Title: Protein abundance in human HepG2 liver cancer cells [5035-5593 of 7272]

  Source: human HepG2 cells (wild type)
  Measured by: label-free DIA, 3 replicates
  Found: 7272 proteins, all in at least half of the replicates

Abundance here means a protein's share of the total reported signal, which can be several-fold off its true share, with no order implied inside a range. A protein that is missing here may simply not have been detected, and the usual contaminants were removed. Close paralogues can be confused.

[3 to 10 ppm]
  A1BG
  ACAD10
  ACBD6
  ACBD7
  ACP6
  ACTR6
  ADAM17
  AEBP2
  AFG2B
  AGTRAP
  AHDC1
  ALG11
  AMACR
  AMBRA1
  AMDHD1
  AMN
  ANAPC2
  ANAPC5
  ANGPTL8
  ANKRD11
  ANKZF1
  APC
  ARAF
  ARF5
  ARHGAP21
  ARHGAP27
  ARHGEF18
  ARIH1
  AS3MT
  ASB1
  ASB9
  ATG5
  ATP5MC3
  ATP6AP2
  ATXN3
  B4GALT1
  BAG1
  BANP
  BAZ2A
  BCAP29
  BCL10
  BCL2L12
  BCL2L2
  BNIP3
  C1orf226
  C2orf49
  C2orf69
  C4B
  C4BPB
  C9orf40
  CAMKK2
  CAMSAP1
  CAPS
  CARD19
  CARNMT1
  CASTOR2/CASTOR1
  CBFB
  CCDC117
  CCDC88C
  CCN1
  CCNDBP1
  CCNL2
  CD151
  CD276
  CD63
  CD74
  CDC25C
  CDC6
  CDCA2
  CDCA7
  CDH1
  CEBPZOS
  CENPB
  CENPE
  CENPQ
  CENPT
  CEP170
  CEP250
  CHAC2
  CHCHD7
  CHD2
  CHD7
  CHURC1
  CIAO3
  CLCN2
  CLCN6
  CLINT1
  CMC4
  CNOT10
  CNOT4
  COG3
  COLGALT2
  COMMD5
  COQ8B
  COTL1
  COX17
  COX19
  COX7B
  CRCP
  CRTC1
  CSRP2
  CTHRC1
  CTTNBP2NL
  CUL7
  CUX1
  CWC22
  DAGLB
  DAPK1
  DBNDD1
  DCAF15
  DCP1B
  DCP2
  DDHD2
  DDX59
  DEF6
  DERL1
  DESI1
  DGKZ
  DGUOK
  DHX35
  DIXDC1
  DNAJC25
  DNMT3B
  DUS2
  DXO
  DYRK1A
  E2F6
  EAF1
  EEF2KMT
  ELL
  ELL2
  ELP4
  EMSY
  ENTPD6
  ERGIC1
  ERVK3-1
  ESS2
  EVPL
  EWSR1
  EXOC2
  EXOC3
  F10
  F8A1
  FADD
  FAIM
  FAM107B
  FAM117B
  FAM118B
  FAM120B
  FAM169A
  FAM20B
  FAM83G
  FAM98C
  FASTKD1
  FBXL20
  FBXO11
  FEZ2
  FGFR3
  FHL3
  FIBP
  FLAD1
  FLVCR1
  FOXP4
  FOXRED1
  FPGS
  FZD5
  GALNT1
  GASK1B
  GDAP1
  GDAP2
  GEMIN8
  GFAP
  GJB1
  GNA11
  GNG10
  GNPAT
  GOLPH3L
  GON4L
  GPBP1L1
  GPN1
  GPR107
  GPS2
  GSKIP
  GSTM2
  GSTM4
  GTF3A
  GTPBP8
  H2BC20P/H2BC19P
  HAUS4
  HAUS5
  HDAC10
  HEATR5B
  HELZ2
  HEPACAM
  HIKESHI
  HJURP
  HM13
  HMG20B
  HMGN1
  HOMER3
  HOOK2
  ID1
  IFFO1
  IFI30
  INHBE
  INIP
  INO80
  INPP5D
  INTS11
  INTS2
  INTS5
  INTS6
  IPO13
  IQGAP3
  IRAK4
  ITFG1
  ITGA1
  ITPKC
  JTB
  JUN
  KATNA1
  KDM3A
  KDM5B
  KIDINS220
  KIF13A
  KIF18B
  KIF20B
  KLF3
  KLHDC4
  KLHL14
  KMT2A
  L2HGDH
  LENG1
  LGR4
  LIN54
  LMCD1
  LYSMD1
  MACO1
  MAGI1
  MAP4K3
  MAPK8
  MASTL
  MCFD2
  MCL1
  MCM3AP
  MCRS1
  MCU
  MED13
  MED17
  MED24
  MELK
  METAP1D
  METTL16
  METTL2A
  METTL8
  METTL9
  MEX3D
  MGAT4A
  MGST3
  MIB2
  MICAL1
  MICAL3
  MIOS
  MITF
  MLLT6
  MMAA
  MMGT1
  MOCS2
  MORC3
  MPP1
  MSANTD2
  MST1
  MT1E
  MTF2
  MTFMT
  MTIF3
  MTM1
  MTMR14
  MTMR2
  MTMR3
  MUL1
  NAA25
  NAA38
  NAA80
  NAB2
  NABP2
  NARS2
  NBAS
  NBR1
  NCK2
  NCKIPSD
  NCOA2
  NCOA3
  NCOR2
  NECTIN1
  NEPRO
  NEU4
  NFKBIE
  NHSL3
  NISCH
  NKAP
  NKAPD1
  NMI
  NMNAT3
  NMT2
  NR1H4
  NRBF2
  NRBP1
  NSD3
  NSMCE1
  NT5C2
  NT5E
  NTHL1
  NUB1
  NUDCD3
  NUDT1
  NUDT19
  NUF2
  ORC1
  ORC4
  ORC5
  ORMDL3
  OSBPL11
  OSBPL2
  OSBPL8
  PALM2AKAP2
  PARP10
  PARP2
  PARS2
  PAXIP1
  PBX2
  PCBP4
  PCGF2
  PDE4DIP
  PDLIM3
  PDSS1
  PDZD8
  PEX16
  PFKFB2
  PGGT1B
  PGS1
  PHETA1
  PHKA2
  PHLDB1
  PHLDB2
  PHLPP1
  PIK3R2
  PLA2G15
  PLAA
  PLCB3
  PLCXD1
  PLD1
  PLEKHF2
  PLPP3
  PLXNB1
  POGLUT2
  POLR1H
  POLR3G
  PPDPF
  PPP1R13B
  PPP1R3E
  PPP6R1
  PPTC7
  PRAG1
  PRKAA2
  PRKAG1
  PRKD2
  PRXL2B
  PTGR2
  PTPN6
  PTS
  PUS7L
  QRICH1
  RAB20
  RAB24
  RAB42
  RAB5A
  RALBP1
  RALGAPB
  RASA1
  RASSF4
  RBBP5
  RBFOX2
  RBPMS
  REEP3
  RERE
  RETREG3
  RFWD3
  RIGI
  RILPL1
  RIOK2
  RMC1
  RMND5A
  RPAP2
  RPP14
  RPS6KB1
  RPS6KC1
  RRN3
  RSBN1L
  RTN3
  RXRA
  SARAF
  SCAP
  SCFD2
  SDC1
  SDE2
  SDSL
  SEC11C
  SELENOH
  SELENOO
  SEMA4G
  SENP3
  SETDB1
  SFR1
  SGF29
  SGTB
  SH2B1
  SIN3B
  SIRT1
  SIRT2
  SKA3
  SLC25A19
  SLC26A11
  SLC2A6
  SLC38A10
  SMARCD1
  SMG9
  SMLR1
  SMYD2
  SNAPC3
  SNX11
  SP140L
  SP3
  SPAG5
  SPG21
  SPG7
  SPP2
  SPRYD4
  SRF
  SSH3
  STAR
  STAT5B
  STAT6
  STK35
  STK38L
  STMN3
  SURF4
  SVIL
  SYNJ2
  TACC2
  TANK
  TAOK1
  TAOK2
  TARS3
  TBC1D23
  TBC1D9B
  TBCEL
  TEAD3
  TEX2
  TGFBI
  TGOLN2
  THTPA
  TIAL1
  TIPIN
  TLE3
  TLK1
  TM7SF2
  TMEM33
  TMEM50A
  TMEM63A
  TMEM70
  TMLHE
  TMSB4X
  TNFAIP8
  TNFRSF19
  TNIP1
  TNRC6A
  TNRC6B
  TOE1
  TOPBP1
  TOR1B
  TOR2A
  TPST2
  TRABD
  TRAFD1
  TRIM4
  TRPC4AP
  TSC1
  TSEN54
  TSPAN9
  TTC13
  TTC28
  TUBG1
  TUBGCP2
  TWSG1
  TXNDC11
  TXNDC15
  TXNL4A
  TYW3
  UACA
  UBE2E1
  UBE2H
  UBOX5
  UBR2
  UBTD1
  UBXN6
  UFSP2
  UNK
  UPP1
  UQCC1
  UQCR11
  URM1
  USF2
  USP33
  USP34
  USP4
  USP40
  USP48
  USP6NL
  VHL
  VIRMA
  VKORC1L1
  VPS37A
  VPS45
  VPS8
  VWA1
  WARS2
  WASHC4
  WBP4
  WDR11
  WDR26
  WDR73
  WIPI1
  WWC2
  WWOX
  WWP1
  WWTR1
  XXYLT1
  ZBED1
  ZBTB8OS
  ZC2HC1A
  ZCCHC17
  ZCCHC4
  ZFHX3
  ZFP1
  ZMYM2
  ZMYM4
  ZMYND11
  ZNF106
  ZNF280C
  ZNF316
  ZNF444
  ZNF48
  ZNF516
  ZNF691
  ZNF740
  ZNF800
  ZNF830
  ZNRF2